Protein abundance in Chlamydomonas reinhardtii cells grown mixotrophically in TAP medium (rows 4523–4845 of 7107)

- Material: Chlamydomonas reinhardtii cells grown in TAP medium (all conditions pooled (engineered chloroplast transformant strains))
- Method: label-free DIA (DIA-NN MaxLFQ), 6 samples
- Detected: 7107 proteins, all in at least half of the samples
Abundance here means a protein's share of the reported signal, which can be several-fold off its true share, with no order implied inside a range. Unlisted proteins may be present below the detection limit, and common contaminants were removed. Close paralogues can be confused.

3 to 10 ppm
gene	name
ALB3.2	Inner membrane ALBINO3-like protein 2, chloroplastic
AS	Arylsulfatase
CCS1	Cytochrome c biogenesis protein CCS1, chloroplastic
CFAP61	Cilia- and flagella-associated protein 61
CHLRE_01g003200v5	D-xylose 1-dehydrogenase (NADP(+), D-xylono-1,5-lactone-forming)
CHLRE_01g007950v5	Cytochrome P450
CHLRE_01g009700v5	PPM-type phosphatase domain-containing protein
CHLRE_01g010864v5	Prokaryotic-type class I peptide chain release factors domain-containing protein
CHLRE_01g011400v5	Uncharacterized protein
CHLRE_01g013400v5	GPI transamidase component PIG-S
CHLRE_01g014600v5	non-specific serine/threonine protein kinase
CHLRE_01g018600v5	BAP29/BAP31 transmembrane domain-containing protein
CHLRE_01g019200v5	Uncharacterized protein
CHLRE_01g022650v5	Beta-ureidopropionase
CHLRE_01g025400v5	Uncharacterized protein
CHLRE_01g027150v5	Uncharacterized protein
CHLRE_01g030650v5	Photolyase/cryptochrome alpha/beta domain-containing protein
CHLRE_01g032750v5	Uncharacterized protein
CHLRE_01g033700v5	Uncharacterized protein
CHLRE_01g036050v5	DNA mismatch repair protein S5 domain-containing protein
CHLRE_01g037350v5	HotDog ACOT-type domain-containing protein
CHLRE_01g038151v5	Bromo domain-containing protein
CHLRE_01g038600v5	Uncharacterized protein
CHLRE_01g039702v5	Protein kinase domain-containing protein
CHLRE_01g041100v5	SET domain-containing protein
CHLRE_01g044700v5	Glutathione S-transferase
CHLRE_01g051850v5	Uncharacterized protein
CHLRE_01g054900v5	Uncharacterized protein
CHLRE_02g073900v5	Uncharacterized protein
CHLRE_02g076600v5	peptidyl-tRNA hydrolase
CHLRE_02g080550v5	PDEase domain-containing protein
CHLRE_02g088750v5	Non-specific serine/threonine protein kinase
CHLRE_02g089800v5	Uncharacterized protein
CHLRE_02g090350v5	Centrosomal protein of 44 kDa
CHLRE_02g093300v5	Beta-catenin-like protein 1 N-terminal domain-containing protein
CHLRE_02g095099v5	Protein kinase domain-containing protein
CHLRE_02g095150v5	Pherophorin domain-containing protein
CHLRE_02g096250v5	FAD-binding domain-containing protein
CHLRE_02g098850v5	FAD/NAD(P)-binding domain-containing protein
CHLRE_02g101200v5	CRAL-TRIO domain-containing protein
CHLRE_02g105050v5	Uncharacterized protein
CHLRE_02g107600v5	GHMP kinase N-terminal domain-containing protein
CHLRE_02g108950v5	Uncharacterized protein
CHLRE_02g110700v5	Uncharacterized protein
CHLRE_02g111550v5	Protein kinase domain-containing protein
CHLRE_02g112200v5	Ion transport domain-containing protein
CHLRE_02g113450v5	Uncharacterized protein
CHLRE_02g115350v5	ACT domain-containing protein
CHLRE_02g142246v5	Uncharacterized protein
CHLRE_02g143600v5	SAC3/GANP/THP3 conserved domain-containing protein
CHLRE_02g146450v5	Guanylate cyclase domain-containing protein
CHLRE_03g143787v5	Uncharacterized protein
CHLRE_03g144404v5	Tubulin--tyrosine ligase-like protein 5
CHLRE_03g148250v5	PHD-type domain-containing protein
CHLRE_03g149450v5	CASTOR/POLLUX/SYM8 ion channel conserved domain-containing protein
CHLRE_03g151400v5	ABC transporter domain-containing protein
CHLRE_03g154150v5	Uncharacterized protein
CHLRE_03g156400v5	Methyltransferase type 11 domain-containing protein
CHLRE_03g160200v5	Fe2OG dioxygenase domain-containing protein
CHLRE_03g162400v5	TOG domain-containing protein
CHLRE_03g163150v5	ShKT domain-containing protein
CHLRE_03g163300v5	CDT1 Geminin-binding domain-containing protein
CHLRE_03g164050v5	Kinesin motor domain-containing protein
CHLRE_03g165450v5	Uncharacterized protein
CHLRE_03g168200v5	Cilia- and flagella-associated protein 69 ARM repeats domain-containing protein
CHLRE_03g168605v5	Uncharacterized protein
CHLRE_03g170650v5	PH domain-containing protein
CHLRE_03g172400v5	F-box domain-containing protein
CHLRE_03g179100v5	UBX domain-containing protein
CHLRE_03g179961v5	DNA polymerase epsilon catalytic subunit
CHLRE_03g182300v5	Phosphoglycerate mutase-like protein
CHLRE_03g182750v5	Phospholipase B-like
CHLRE_03g186500v5	histone acetyltransferase
CHLRE_03g189050v5	Glycoprotein endo-alpha-1,2-mannosidase-like protein
CHLRE_03g189600v5	Uncharacterized protein
CHLRE_03g191950v5	RimM N-terminal domain-containing protein
CHLRE_03g193100v5	Uncharacterized protein
CHLRE_03g195850v5	Peptide-methionine (R)-S-oxide reductase
CHLRE_03g199871v5	Uncharacterized protein
CHLRE_03g200100v5	UBX domain-containing protein
CHLRE_03g201100v5	AAA+ ATPase domain-containing protein
CHLRE_03g202550v5	EGF-like domain-containing protein
CHLRE_03g204050v5	EGF-like domain-containing protein
CHLRE_03g205137v5	Uncharacterized protein
CHLRE_03g205550v5	Uncharacterized protein
CHLRE_03g206000v5	RWD domain-containing protein
CHLRE_03g208609v5	Uncharacterized protein
CHLRE_04g211900v5	EGF-like domain-containing protein
CHLRE_04g213500v5	tRNA (Guanine-N(7)-)-methyltransferase
CHLRE_04g215750v5	Uncharacterized protein
CHLRE_04g219200v5	DUF676 domain-containing protein
CHLRE_04g220800v5	Flagellar associated protein
CHLRE_04g223700v5	Transcriptional regulator
CHLRE_04g223900v5	Protein CASP
CHLRE_04g225700v5	Mediator complex subunit 8
CHLRE_04g226400v5	Transcription factor CBF/NF-Y/archaeal histone domain-containing protein
CHLRE_04g228400v5	WRKY domain-containing protein
CHLRE_04g229650v5	Enoyl reductase (ER) domain-containing protein
CHLRE_04g231124v5	Uncharacterized protein
CHLRE_04g233302v5	ATP-grasp domain-containing protein
CHLRE_05g232300v5	MYND-type domain-containing protein
CHLRE_05g232600v5	Peptidase M11 gametolysin domain-containing protein
CHLRE_05g237050v5	Uncharacterized protein
CHLRE_05g238150v5	Uncharacterized protein
CHLRE_05g238280v5	Flagellar associated protein
CHLRE_05g239300v5	Uncharacterized protein
CHLRE_05g239650v5	Uncharacterized protein
CHLRE_06g249650v5	protein-serine/threonine phosphatase
CHLRE_06g254500v5	Uncharacterized protein
CHLRE_06g257300v5	Flagellar associated protein
CHLRE_06g262900v5	Phosphofructokinase domain-containing protein
CHLRE_06g267150v5	GPN-loop GTPase
CHLRE_06g272550v5	RNase H type-1 domain-containing protein
CHLRE_06g274500v5	RRM domain-containing protein
CHLRE_06g275450v5	Protein kinase domain-containing protein
CHLRE_06g275550v5	RWP-RK domain-containing protein
CHLRE_06g278098v5	Uncharacterized protein
CHLRE_06g278108v5	Uncharacterized protein
CHLRE_06g278214v5	Uncharacterized protein
CHLRE_06g281200v5	Calponin-homology (CH) domain-containing protein
CHLRE_06g282251v5	MYND-type domain-containing protein
CHLRE_06g282400v5	Uncharacterized protein
CHLRE_06g283550v5	Caltractin
CHLRE_06g289500v5	Uncharacterized protein
CHLRE_06g290400v5	histone deacetylase
CHLRE_06g292900v5	Glycosyltransferase-like protein LARGE2
CHLRE_06g295600v5	Uncharacterized protein
CHLRE_06g297600v5	Flavin reductase like domain-containing protein
CHLRE_06g298950v5	Queuosine 5'-phosphate N-glycosylase/hydrolase
CHLRE_06g303400v5	EML-like second beta-propeller domain-containing protein
CHLRE_06g303850v5	Uncharacterized protein
CHLRE_07g312350v5	DNA primase
CHLRE_07g313350v5	Amidohydrolase 3 domain-containing protein
CHLRE_07g314000v5	Uncharacterized protein
CHLRE_07g315050v5	folate gamma-glutamyl hydrolase
CHLRE_07g316600v5	MAP kinase phosphatase 5
CHLRE_07g317850v5	Uncharacterized protein
CHLRE_07g321350v5	PhoD-like phosphatase metallophosphatase domain-containing protein
CHLRE_07g322450v5	Histone-lysine N-methyltransferase
CHLRE_07g325738v5	SBP-type domain-containing protein
CHLRE_07g325751v5	Flagellar associated protein
CHLRE_07g326350v5	Uncharacterized protein
CHLRE_07g327850v5	Uncharacterized protein
CHLRE_07g329850v5	Protein kinase domain-containing protein
CHLRE_07g333100v5	Hydroxyproline-rich glycoprotein
CHLRE_07g342000v5	protein-L-isoaspartate(D-aspartate) O-methyltransferase
CHLRE_07g346317v5	Glycosyl transferase CAP10 domain-containing protein
CHLRE_07g346600v5	Uncharacterized protein
CHLRE_07g346800v5	FAD-dependent oxidoreductase domain-containing protein 1
CHLRE_07g348700v5	WW domain-binding protein 11
CHLRE_07g349500v5	Uncharacterized protein
CHLRE_07g354500v5	HSF-type DNA-binding domain-containing protein
CHLRE_08g362400v5	Uncharacterized protein
CHLRE_08g364501v5	F-box domain-containing protein
CHLRE_08g368350v5	Centrosomal protein of 162 kDa
CHLRE_08g374700v5	Cilia- and flagella-associated protein 43
CHLRE_08g375550v5	Methyltransferase type 11 domain-containing protein
CHLRE_08g376800v5	Tr-type G domain-containing protein
CHLRE_08g377150v5	Uncharacterized protein
CHLRE_08g380300v5	peptide-methionine (S)-S-oxide reductase
CHLRE_08g382300v5	CCB4
CHLRE_09g387652v5	Glycosyl transferase CAP10 domain-containing protein
CHLRE_09g387801v5	B30.2/SPRY domain-containing protein
CHLRE_09g387949v5	Uncharacterized protein
CHLRE_09g388050v5	Uncharacterized protein
CHLRE_09g388550v5	50S ribosomal protein L21, chloroplastic
CHLRE_09g392750v5	Oxysterol binding protein
CHLRE_09g392850v5	Uncharacterized protein
CHLRE_09g395750v5	ABC transporter domain-containing protein
CHLRE_09g395769v5	Uncharacterized protein
CHLRE_09g396363v5	Uncharacterized protein
CHLRE_09g396624v5	RING-type domain-containing protein
CHLRE_09g396900v5	NAD(+) diphosphatase
CHLRE_09g397179v5	Uncharacterized protein
CHLRE_09g398300v5	Uncharacterized protein
CHLRE_09g399100v5	Uncharacterized protein
CHLRE_09g399439v5	RING-type domain-containing protein
CHLRE_09g400100v5	Zinc finger protein
CHLRE_09g400478v5	1-phosphatidylinositol-4-phosphate 5-kinase
CHLRE_09g404000v5	Thylakoid lumenal 17.4 kDa protein, chloroplastic
CHLRE_09g405600v5	Uncharacterized protein
CHLRE_09g405701v5	Uncharacterized protein
CHLRE_09g412350v5	Fe2OG dioxygenase domain-containing protein
CHLRE_09g414350v5	Rad21/Rec8-like protein N-terminal domain-containing protein
CHLRE_09g415300v5	Glycosyl transferase CAP10 domain-containing protein
CHLRE_10g420850v5	SRCR domain-containing protein
CHLRE_10g423550v5	Aromatic amino acid beta-eliminating lyase/threonine aldolase domain-containing protein
CHLRE_10g428664v5	Uncharacterized protein
CHLRE_10g432400v5	Uncharacterized protein
CHLRE_10g437100v5	Protein HGH1 homolog
CHLRE_10g437150v5	Pentacotripeptide-repeat region of PRORP domain-containing protein
CHLRE_10g438050v5	beta-ketoacyl-[acyl-carrier-protein] synthase I
CHLRE_10g441350v5	Flagellar associated protein
CHLRE_10g448950v5	Nocturnin
CHLRE_10g449050v5	Alpha-(1,6)-fucosyltransferase N- and catalytic domain-containing protein
CHLRE_10g449100v5	Mitochondrial carrier protein
CHLRE_10g454025v5	Peroxisomal membrane protein PEX14
CHLRE_10g462300v5	PX domain-containing protein
CHLRE_11g467596v5	Uncharacterized protein
CHLRE_11g469600v5	Histone deacetylase domain-containing protein
CHLRE_11g478184v5	beta-mannosidase
CHLRE_11g479200v5	Uncharacterized protein
CHLRE_11g481900v5	CID domain-containing protein
CHLRE_11g482483v5	Antiviral helicase
CHLRE_11g483200v5	Protein SirB1 N-terminal domain-containing protein
CHLRE_12g488000v5	Uncharacterized protein
CHLRE_12g492550v5	Uncharacterized protein
CHLRE_12g493550v5	Uncharacterized protein
CHLRE_12g497000v5	Uncharacterized protein
CHLRE_12g497750v5	Trehalose 6-phosphate phosphatase
CHLRE_12g498150v5	Uncharacterized protein
CHLRE_12g498350v5	Suppressor of white apricot N-terminal domain-containing protein
CHLRE_12g503600v5	Disease resistance R13L4/SHOC-2-like LRR domain-containing protein
CHLRE_12g506050v5	Suppressor of forked domain-containing protein
CHLRE_12g506400v5	Uncharacterized protein
CHLRE_12g506600v5	LNS2/PITP domain-containing protein
CHLRE_12g507300v5	Ribosome biogenesis protein NSA2 homolog
CHLRE_12g507350v5	Uncharacterized protein
CHLRE_12g507750v5	Protein kinase domain-containing protein
CHLRE_12g508100v5	Flagellar associated protein
CHLRE_12g508200v5	KRR-R motif-containing protein 1
CHLRE_12g510750v5	Uncharacterized protein
CHLRE_12g520800v5	Uncharacterized protein
CHLRE_12g526850v5	ATP-dependent RNA helicase
CHLRE_12g527000v5	Uncharacterized protein
CHLRE_12g530550v5	DAGKc domain-containing protein
CHLRE_12g536850v5	N-acetyltransferase domain-containing protein
CHLRE_12g538200v5	RWD domain-containing protein
CHLRE_12g541100v5	Uncharacterized protein
CHLRE_12g541750v5	Amine oxidase domain-containing protein
CHLRE_12g544750v5	Uncharacterized protein
CHLRE_12g546027v5	SGNH hydrolase-type esterase domain-containing protein
CHLRE_12g547300v5	ABC transporter domain-containing protein
CHLRE_12g550450v5	Uncharacterized protein
CHLRE_12g551000v5	BRCT domain-containing protein
CHLRE_12g552100v5	Uncharacterized protein
CHLRE_12g553250v5	Phosphofructokinase domain-containing protein
CHLRE_12g556150v5	CAAX prenyl protease 2/Lysostaphin resistance protein A-like domain-containing protein
CHLRE_12g559300v5	Uncharacterized protein
CHLRE_13g566850v5	Uncharacterized protein
CHLRE_13g567000v5	Uncharacterized protein
CHLRE_13g571800v5	Protein ENHANCED DISEASE RESISTANCE 2 C-terminal domain-containing protein
CHLRE_13g577800v5	Guanine nucleotide-binding protein-like 1
CHLRE_13g580300v5	Uncharacterized protein
CHLRE_13g583250v5	Uncharacterized protein
CHLRE_13g584750v5	Methyltransferase type 11 domain-containing protein
CHLRE_13g588000v5	Uncharacterized protein
CHLRE_13g589870v5	Calcineurin-like phosphoesterase domain-containing protein
CHLRE_13g604150v5	Uncharacterized protein
CHLRE_13g605050v5	MMS19 nucleotide excision repair protein
CHLRE_13g606550v5	Uncharacterized protein
CHLRE_14g608400v5	Uncharacterized protein
CHLRE_14g616750v5	Uncharacterized protein
CHLRE_14g617600v5	Protease Do-like PDZ domain-containing protein
CHLRE_14g620150v5	Peptidase M48 domain-containing protein
CHLRE_14g623350v5	Cilia- and flagella-associated protein 157
CHLRE_14g626350v5	Flagellar associated protein
CHLRE_14g628800v5	Peptidase S8/S53 domain-containing protein
CHLRE_14g628900v5	Uncharacterized protein
CHLRE_14g631350v5	Peptidase M43 pregnancy-associated plasma-A domain-containing protein
CHLRE_15g637249v5	Non-specific serine/threonine protein kinase
CHLRE_15g639000v5	RAP domain-containing protein
CHLRE_15g639750v5	RAP domain-containing protein
CHLRE_16g649050v5	guanylate cyclase
CHLRE_16g650151v5	microtubule-severing ATPase
CHLRE_16g652050v5	FAD-binding domain-containing protein
CHLRE_16g652950v5	Minichromosome loss protein Mcl1 middle region domain-containing protein
CHLRE_16g653100v5	Uncharacterized protein
CHLRE_16g656350v5	Uncharacterized protein
CHLRE_16g656950v5	Uncharacterized protein
CHLRE_16g658950v5	Uncharacterized protein
CHLRE_16g661250v5	Globin family profile domain-containing protein
CHLRE_16g664050v5	VASt domain-containing protein
CHLRE_16g664150v5	Phosphodiesterase
CHLRE_16g665900v5	Uncharacterized protein
CHLRE_16g668100v5	Methyltransferase type 12 domain-containing protein
CHLRE_16g668750v5	Uncharacterized protein
CHLRE_16g670261v5	Vacuolar protein 14 C-terminal Fig4-binding domain-containing protein
CHLRE_16g670617v5	Uncharacterized protein
CHLRE_16g673617v5	Prokaryotic-type class I peptide chain release factors domain-containing protein
CHLRE_16g676200v5	GB1/RHD3-type G domain-containing protein
CHLRE_16g676500v5	Peptidase S9 prolyl oligopeptidase catalytic domain-containing protein
CHLRE_16g676533v5	EGF-like domain-containing protein
CHLRE_16g679600v5	U2A'/phosphoprotein 32 family A C-terminal domain-containing protein
CHLRE_16g686622v5	Protein kinase domain-containing protein
CHLRE_16g687500v5	Uncharacterized protein
CHLRE_16g690050v5	Holocytochrome c-type synthase
CHLRE_16g690100v5	Flagellar associated protein
CHLRE_16g691327v5	Uncharacterized protein
CHLRE_16g693500v5	Hydroxyproline-rich cell wall protein
CHLRE_16g693750v5	Uncharacterized protein
CHLRE_16g694450v5	J domain-containing protein
CHLRE_16g695850v5	Uncharacterized protein
CHLRE_17g701350v5	Ribonuclease
CHLRE_17g702650v5	HMG box domain-containing protein
CHLRE_17g706700v5	TRP C-terminal domain-containing protein
CHLRE_17g708850v5	3'-5' exonuclease domain-containing protein
CHLRE_17g711457v5	TFIIS N-terminal domain-containing protein
CHLRE_17g712200v5	USP domain-containing protein
CHLRE_17g712850v5	Thioredoxin domain-containing protein
CHLRE_17g715850v5	Uncharacterized protein
CHLRE_17g717350v5	tRNA dimethylallyltransferase
CHLRE_17g718950v5	Ribulose bisphosphate carboxylase/oxygenase activase, chloroplastic
CHLRE_17g725100v5	DNA topoisomerase
CHLRE_17g731150v5	GOLD domain-containing protein
CHLRE_17g739250v5	Protein kinase domain-containing protein
CHLRE_17g741050v5	Uncharacterized protein
CHLRE_18g749747v5	Uncharacterized protein
CHLRE_18g749797v5	Uncharacterized protein
CHLRE_26g756597v5	Flagellar associated protein
CrMPK2	Mitogen-activated protein kinase
FAP59	Flagellar-associated protein 59
FAP73	Cilia- and flagella-associated protein 73
FEN1	Flap endonuclease 1
FLS2	CDK-like protein kinase
IFT144	Intraflagellar transport protein 144
Lhl4	Lhc-like protein Lhl4
MOCS3	Adenylyltransferase and sulfurtransferase MOCS3
ORF2971	Cell division protein
POB15	Proteome of basal body protein 15
Q6RBZ1	Circadian RNA-binding protein CHLAMY 1 subunit C1
SUVH3	Histone-lysine N-methyltransferase, H3 lysine-9 specific SUVH3
tmt1	Gamma-tocopherol methyltransferase